Valinomycin and phosphatidylcholine species in non-nuclear membranes of mouse NIH-3T3 fibroblasts

NIH-3T3 fibroblasts were exposed for 48 h to 10 µM valinomycin, a potassium ionophore that dissipates the mitochondrial membrane potential and triggers cell death, or to DMSO vehicle. Membranes outside the nuclear pellet were collected by ultracentrifugation, and their phosphatidylcholine species were measured by targeted LC-MS/MS.

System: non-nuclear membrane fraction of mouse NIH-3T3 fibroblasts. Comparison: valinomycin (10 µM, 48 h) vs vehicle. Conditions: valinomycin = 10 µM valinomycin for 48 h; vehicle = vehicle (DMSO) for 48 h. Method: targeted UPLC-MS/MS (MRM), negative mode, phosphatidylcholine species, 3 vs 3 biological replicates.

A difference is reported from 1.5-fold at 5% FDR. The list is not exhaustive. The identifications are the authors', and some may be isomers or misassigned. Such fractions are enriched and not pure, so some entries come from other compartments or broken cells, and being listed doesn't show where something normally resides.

Of 20 compounds compared, 12 were higher and 1 lower in “valinomycin” than in “vehicle”.

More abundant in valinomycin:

| Metabolite | Factor | Same direction in |
| --- | --- | --- |
| PC 18:0_20:4 | 4.9× | 3/3 |
| PC 16:0_20:4 | 4.7× | 3/3 |
| PC 18:0_22:5 | 4.1× | 3/3 |
| PC 18:1_20:4 | 3.5× | 3/3 |
| PC 18:0_22:6 | 3.2× | 3/3 |
| PC 16:0_22:5 | 3.2× | 3/3 |
| PC 16:0_22:6 | 2.6× | 3/3 |
| PC 14:0_16:0 | 2.3× | 3/3 |
| PC 18:0_20:3 | 2× | 3/3 |
| PC 16:0_20:3 | 1.9× | 3/3 |
| PC 18:1_22:6 | 1.7× | 3/3 |
| PC 18:1_22:5 | 1.7× | 3/3 |

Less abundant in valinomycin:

| Metabolite | Factor | Same direction in |
| --- | --- | --- |
| PC 18:1/18:1 | 1.8× | 3/3 |

Arachidonate-containing species rise most strongly (PC 18:0_20:4 and PC 16:0_20:4), followed by species with 22:5 and 22:6 chains. PC 18:1/18:1 is the only species that falls, so the shift favours polyunsaturated over monounsaturated PC. The fraction mixes plasma and organelle membranes, and because detached cells were washed away it represents cells still attached at harvest.